## Derl1 – Derlin, Rattus norvegicus [Q5RKH9]

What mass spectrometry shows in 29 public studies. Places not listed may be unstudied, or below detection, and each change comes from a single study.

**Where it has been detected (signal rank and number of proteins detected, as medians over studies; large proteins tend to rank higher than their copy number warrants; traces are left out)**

- INS-1E cells: no. 1700 of 10000 (1 study)
- RCS cells: no. 980 of 3400 (1 study)
- atrial cardiomyocytes: no. 1400 of 4400 (1 study)
- prostate: no. 1300 of 3900 (1 study)
- liver: no. 1400 of 4300 (4 studies, 1100 to 2200)
- NR8383 cells: no. 1700 of 6000 (1 study)
- glomerulus: no. 2000 of 6200 (1 study)
- cultured neuronal cells: no. 2100 of 6300 (1 study)
- submandibular gland: no. 1900 of 4700 (1 study)
- kidney tubules: no. 2200 of 5900 (1 study)
- heart primordium: no. 3100 of 7200 (1 study)
- astrocytes: no. 2300 of 3700 (1 study)
- kidney: no. 3400 of 7600 (2 studies, 3100 to 3700)
- primitive heart tube: no. 3400 of 7100 (1 study)
- heart: no. 2700 of 4400 (3 studies, 2000 to 4400)
- bone marrow mesenchymal stromal cells: no. 3600 of 7300 (1 study)
- cerebellum molecular layer: no. 3300 of 5100 (1 study)
- hippocampus: no. 3900 of 6800 (4 studies, 2800 to 5100)
- frontal cortex: no. 4100 of 6700 (1 study)

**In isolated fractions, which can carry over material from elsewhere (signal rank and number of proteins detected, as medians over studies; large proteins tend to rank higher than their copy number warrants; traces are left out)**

- INS-1E cells, membranes: no. 810 of 9300 (1 study)
- liver, microsomes: no. 1300 of 5400 (1 study)
- INS-1E cells, nucleus: no. 1800 of 9300 (1 study)
- L6 myoblasts, membranes: no. 1700 of 6200 (1 study)

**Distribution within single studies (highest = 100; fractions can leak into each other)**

- angiotumoroids 100, microvascular fragment spheroids 95, tumor cell spheroids 37
- fractions of INS-1E cells: membranes 100, nucleus 46, whole 41

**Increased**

- angiotumoroid (tumor cells plus microvascular fragments) vs tumor cell spheroid, in angiotumoroids of primary rat breast tumor cells co-cultured with adipose-derived microvascular fragments in low-attachment culture vs spheroids of primary rat breast tumor cells grown in low-attachment culture: 2.7-fold (n=4)
- bile acid diet (1% w/w, 10 days) vs control diet, in colonic epithelial cells isolated from male Wistar Munich rats: 1.3-fold (n=5)

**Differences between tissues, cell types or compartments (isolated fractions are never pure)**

- membrane fraction vs total lysate, in Rattus norvegicus INS-1E cells: 1.9-fold higher (n=3)